chrac1 – Chromatin accessibility complex protein 1 in Danio rerio

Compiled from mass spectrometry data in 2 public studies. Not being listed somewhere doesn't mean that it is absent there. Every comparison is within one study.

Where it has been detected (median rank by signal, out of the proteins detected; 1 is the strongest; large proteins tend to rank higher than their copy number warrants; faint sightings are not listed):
  larval trunk	rank 3700 of 5700 (1 study)
  PAC2 cells	rank 4400 of 6400 (1 study)

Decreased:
  day 18 (early stationary phase) vs day 7 (mid-exponential phase), in zebrafish PAC2 embryonic cell line cultured cells: 2.1-fold (n=3)